Mus musculus Charged multivesicular body protein 4c (Chmp4c)

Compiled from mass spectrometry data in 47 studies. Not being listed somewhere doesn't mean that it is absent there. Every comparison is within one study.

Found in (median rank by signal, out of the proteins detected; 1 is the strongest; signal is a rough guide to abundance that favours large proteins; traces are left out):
- intestinal crypts; #1600 of 4100 (1 study)
- CGR8 cells; #2300 of 6000 (1 study)
- intestinal epithelial cells; #2700 of 7300 (1 study)
- colon; #3100 of 8800 (3 studies, 2400 to 4800)
- embryonic stem cells; #2800 of 5900 (10 studies, middle half 2400 to 3400)
- pancreatic cancer cells; #3200 of 7100 (1 study)
- mIMCD3 cells; #2900 of 5400 (1 study)
- podocytes; #3400 of 7400 (1 study)
- thoracic aorta; #3500 of 7900 (1 study)
- small cell lung cancer cells; #3000 of 5700 (1 study)
- intestine; #3600 of 7600 (3 studies, 2800 to 3600)
- small intestine epithelium; #3000 of 4900 (1 study)
- colon epithelial cells; #4000 of 7300 (2 studies, 3400 to 4500)
- iKras PDAC cells; #3400 of 5100 (1 study)
- ileum; #3800 of 6100 (1 study)
- cytotoxic T cells; #4000 of 6800 (2 studies, 3900 to 4100)
- proximal colon; #3800 of 5900 (1 study)
- kidney glomerulus; #4700 of 8800 (1 study)
- kidney tubules; #4200 of 6600 (1 study)
- distal colon; #4100 of 6000 (1 study)
- pancreas; #5100 of 7400 (2 studies, 4800 to 5400)

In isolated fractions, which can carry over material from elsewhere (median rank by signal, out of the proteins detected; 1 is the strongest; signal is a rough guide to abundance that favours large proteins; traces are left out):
- stem cells, chromatin; #1200 of 4300 (1 study)
- bone marrow, cytoplasm; #1800 of 8000 (1 study)

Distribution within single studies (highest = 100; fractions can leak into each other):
- fractions of 4T1 cells: small extracellular vesicles 100, motile vesicles 17, large extracellular vesicles 15, blebbisomes 9

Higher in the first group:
- mouse oocytes and preimplantation embryos; 8-cell embryo vs 4-cell embryo: quantified only in 8-cell (n=3)
- immortalized mouse embryonic fibroblasts; Clpp knockout vs control, both with non-targeting siRNA: quantified only in CLPP KO (n=3)
- mouse kidney medullary (KM) cells; ethanol vs untreated, in Bbs4 knockout cells: quantified only in Bbs4 KO EtOH (n=3)
- liver of mice; CDAHFD vs regular chow: quantified only in CDAHFD (n=6)

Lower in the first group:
- EpCAM+ colonic epithelial cells sorted from distal colon of C57BL/6 mice; wild-type C. rodentium-attached cells (6 dpi) vs uninfected: 1.4x (n=3)
- immortalized mouse embryonic fibroblasts; Lonp1 siRNA knockdown vs non-targeting siRNA, both in Clpp knockout cells: quantified only in CLPP KO (n=3)
- mouse embryonic stem cells (E14TG2a) differentiated towards epiblast-like cells; 48 h of epiblast-like cell induction vs untreated: 5.9x (n=4)
- mouse embryonic stem cells (E14TG2a) differentiated towards epiblast-like cells; 72 h of epiblast-like cell induction vs untreated: 3.6x (n=4)
- mouse E14Tg2a embryonic stem cells; serum/LIF steady state vs 2iL ground state: quantified only in 2iL ground state (n=3)
- mouse E14Tg2a embryonic stem cells; epiblast-like stem cells (72 h) vs 2iL ground state: 3x (n=3)
- mouse E14Tg2a embryonic stem cells; 2iL to serum/LIF for 1 day vs 2iL: 2.6x (n=3)
- mouse E14Tg2a embryonic stem cells; 2iL to serum/LIF for 3 days vs 2iL: 2.2x (n=3); this study has 2 more such comparisons
- epiblast-like cells differentiated for 48 h from mouse J1 embryonic stem cells vs naive mouse J1 embryonic stem cells cultured in 2i/LIF; epiblast-like cells (48 h differentiation) vs naive embryonic stem cells, both wild type: 3x (n=3)
- mouse embryonic stem cell-derived gastruloids; 72 h vs 0 h: 2.4x (n=3)
- mouse embryonic stem cell-derived gastruloids; 120 h vs 0 h: quantified only in 0 h (n=3)
- right ventricle of mice; Pkp2 conditional knockout vs control: 1.4x (n=5)

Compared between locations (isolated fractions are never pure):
- extracellular vesicles from mouse 4T1 breast cancer cells; MoVes vs small EVs: 5.1x lower (n=3)

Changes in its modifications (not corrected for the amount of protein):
- Y42 phosphotyrosine (Q9D7F7): mouse NMuMG mammary epithelial cells stably expressing the indicated construct; Fgfr2 lacking exon 18 vs full-length Fgfr2: 2.5x higher (n=3)